**Sus scrofa ARHGAP10 (Rho GTPase activating protein 10)**

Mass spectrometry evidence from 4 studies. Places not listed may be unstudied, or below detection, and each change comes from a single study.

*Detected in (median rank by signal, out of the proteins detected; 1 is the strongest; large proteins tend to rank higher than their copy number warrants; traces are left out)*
  left atrium | #2800 of 5200 (1 study)
  endometrium | #3000 of 5100 (1 study)
  right ventricle | #3000 of 5000 (1 study)
  left ventricle | #3000 of 5000 (1 study)
  right atrium | #3100 of 5200 (1 study)
  longissimus dorsi muscle | #3500 of 5100 (1 study)
  pancreatic ductal organoids | #5400 of 8300 (1 study)